**ycdX (Probable phosphatase YcdX), Escherichia coli**

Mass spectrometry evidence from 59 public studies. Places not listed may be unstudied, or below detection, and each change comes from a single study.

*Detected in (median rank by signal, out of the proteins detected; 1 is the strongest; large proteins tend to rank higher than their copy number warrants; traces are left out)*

  biofilm | no. 580 of 2400 (1 study)
  cultured cells (Escherichia coli with Escherichia phage hildybeyeler) | no. 690 of 2400 (1 study)
  cultured cells (Escherichia coli with Escherichia virus T7) | no. 830 of 2700 (1 study)
  cultured cells | no. 730 of 1800 (54 studies, middle half 580 to 950)
  cultured cells (Escherichia coli with Piromyces finnis) | no. 980 of 1600 (1 study)

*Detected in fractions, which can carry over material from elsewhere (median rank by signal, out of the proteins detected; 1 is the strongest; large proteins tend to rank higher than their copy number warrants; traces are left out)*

  cultured cells, insoluble fraction | no. 510 of 2200 (1 study)
  cultured cells, soluble fraction | no. 510 of 2100 (1 study)

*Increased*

  fur ryhB double deletion vs wild type, anaerobic growth [Escherichia coli K-12 MG1655 cells grown in MOPS glucose minimal medium]: 2.7× (n=3)
  early stationary phase vs exponential phase [OOPS interphase (protein-RNA adducts) from UV-cross-linked Escherichia coli K-12 DH5α cells grown in M9LB medium]: 1.8× (n=3)
  tusA deletion vs wild type [Escherichia coli BW25113 cells grown anaerobically in LB with nitrate]: 2.2× (n=3)
  tolC ybjP double deletion vs wild type, exponential phase [Escherichia coli BW25113 cells grown in Mueller Hinton broth, exponential phase]: 1.6× (n=3)
  0.05 mM IPTG vs no IPTG, phaB plasmid [engineered E. coli strain MX203 cultures]: 2× (n=3)
  0.5 mM IPTG vs no IPTG, phaB plasmid [engineered E. coli strain MX203 cultures]: 2.2× (n=3)

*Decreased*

  2,2'-dipyridyl (iron chelation) vs no chelator, in tusA deletion [Escherichia coli BW25113 cells grown anaerobically in LB with nitrate]: 1.7× (n=3)

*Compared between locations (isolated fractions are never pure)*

  outer membrane vesicles vs parent whole bacteria [Escherichia coli cultured cells]: 75× lower (n=3)